== TG 22:6_38:4 ==

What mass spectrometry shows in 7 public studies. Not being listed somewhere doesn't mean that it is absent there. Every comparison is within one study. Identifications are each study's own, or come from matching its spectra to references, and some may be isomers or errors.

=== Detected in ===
  blood plasma (Homo sapiens): 2 studies
  liver (Mus musculus): 2 studies
  A549 cells (Homo sapiens): 1 study
  liver tumor (Mus musculus): 1 study

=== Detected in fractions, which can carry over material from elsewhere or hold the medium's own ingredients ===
  SH-SY5Y cells, endolysosomes (Homo sapiens): 1 study

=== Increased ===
  doxycycline vs no doxycycline, luciferase construct — human A549 lung cancer cells with doxycycline-inducible NRF2 shRNA and rescue construct — 1.6-fold (n=4)
  TLR3 ligand (48 h) vs no ligand, both preloaded with acetylated LDL — bone marrow-derived macrophages from male C57BL/6J mice — 3.7-fold (n=4)
  TLR4 ligand (48 h) vs no ligand, both preloaded with acetylated LDL — bone marrow-derived macrophages from male C57BL/6J mice — 4.2-fold (n=4)
  TLR7 ligand (48 h) vs no ligand, both preloaded with acetylated LDL — bone marrow-derived macrophages from male C57BL/6J mice — 4.3-fold (n=4)
  high fat diet vs control diet, both PBS injected — liver of adult male C57BL/6N mice — 11-fold (n=4)

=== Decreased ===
  NRF2 Neh4,5 mutant vs luciferase construct, both with doxycycline — human A549 lung cancer cells with doxycycline-inducible NRF2 shRNA and rescue construct — 1.6-fold (n=4)